== Rhodotorula toruloides RHTO_07663 Glyoxylate reductase ==

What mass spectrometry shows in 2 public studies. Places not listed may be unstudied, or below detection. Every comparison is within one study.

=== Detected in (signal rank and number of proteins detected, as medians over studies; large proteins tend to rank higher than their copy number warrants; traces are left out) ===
* cultured cells — #1000 of 3000 (2 studies, 990 to 1000)

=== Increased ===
* Rhodotorula toruloides CBS 14 cells grown in batch bioreactor cultures under nitrogen limitation; xylose vs glucose as sole carbon source: 2.2x (n=3)
* Rhodotorula toruloides cells grown on xylose in batch bioreactors; 168 h late stationary phase vs 48 h exponential phase: 1.6x (n=3)